# CL 66:2

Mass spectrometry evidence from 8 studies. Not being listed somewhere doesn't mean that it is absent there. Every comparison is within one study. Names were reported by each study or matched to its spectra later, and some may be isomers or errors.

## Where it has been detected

- GSC 8-11 cells (Homo sapiens)	1 study
- BT-549 cells (Homo sapiens)	1 study
- A375 cells (Homo sapiens)	1 study
- sciatic nerve (Mus musculus)	1 study
- skeletal muscle (Mus musculus)	1 study
- RAW264.7 cells (Mus musculus)	1 study
- cultured cells (Mycoplasma mycoides)	1 study
- cultured cells (Streptococcus pyogenes)	1 study

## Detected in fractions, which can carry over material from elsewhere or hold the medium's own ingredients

- RAW264.7 cells, nucleus (Mus musculus)	1 study

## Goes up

- aged (112 weeks) vs young (8 weeks), in femoral muscle of male C57BL/6J mice: 1.6-fold (n=5)